# mrt4 – Ribosome assembly factor mrt4 in Neurospora crassa

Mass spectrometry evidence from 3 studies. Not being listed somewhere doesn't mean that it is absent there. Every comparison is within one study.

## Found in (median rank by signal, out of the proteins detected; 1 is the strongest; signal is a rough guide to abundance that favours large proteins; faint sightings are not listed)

conidia; no. 1400 of 3600 (1 study)
mycelium; no. 1600 of 3600 (1 study)
cultured cells; no. 1700 of 3200 (2 studies, 1100 to 2300)